**yefM (Antitoxin YefM) in Escherichia coli [P69346]**

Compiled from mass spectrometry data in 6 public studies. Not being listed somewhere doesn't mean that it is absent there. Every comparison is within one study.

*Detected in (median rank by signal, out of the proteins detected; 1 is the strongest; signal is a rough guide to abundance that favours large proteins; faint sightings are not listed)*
biofilm; #1500 of 2500 (1 study)
cultured cells; #1500 of 2400 (4 studies, 1100 to 1900)

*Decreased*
Escherichia coli ATCC 25922 cells grown in LB to early stationary phase; corramycin (0.125x MIC) vs DMSO: 2.8-fold (n=4)